Title: Polar metabolites in left ventricular myocardium of men with ischaemic cardiomyopathy versus male donor hearts

Men undergoing heart transplantation for ischaemic cardiomyopathy provided left ventricular samples, and structurally normal donor hearts that were not transplanted served as controls. Tissue was snap-frozen during surgery and analysed by targeted LC-MS/MS for hydrophilic metabolites in negative ion mode. Ischaemic cardiomyopathy results from coronary artery disease and the loss of heart muscle to infarction.

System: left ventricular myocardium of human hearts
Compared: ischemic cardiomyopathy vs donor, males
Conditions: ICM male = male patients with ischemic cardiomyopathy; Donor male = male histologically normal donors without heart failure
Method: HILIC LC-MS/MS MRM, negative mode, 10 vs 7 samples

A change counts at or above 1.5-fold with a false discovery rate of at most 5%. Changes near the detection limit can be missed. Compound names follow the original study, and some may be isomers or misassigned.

Of 63 compounds compared, 5 were higher and 2 lower in “ICM male” than in “Donor male”.

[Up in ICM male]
Uridine | 5.3-fold, 10/10 agree
Biotin | 5.2-fold, 10/10 agree
N-Carbamoylaspartic acid | 3.1-fold, 10/10 agree
Xanthosine | 3-fold, 10/10 agree
Xanthurenic acid | 1.5-fold, 9/10 agree

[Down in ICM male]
Riboflavin 5'-phosphate | 3.6-fold, 10/10 agree
UDP | 2-fold, 10/10 agree

Several higher compounds are nucleoside or pyrimidine pathway intermediates: uridine, the de novo pyrimidine intermediate N-carbamoylaspartic acid, and xanthosine. UDP and the flavin cofactor riboflavin 5'-phosphate are lower. Biotin is also higher, and because the tissue retains some blood and patients may take supplements or medications, circulating or dietary sources could contribute to differences in vitamins and gut-derived compounds.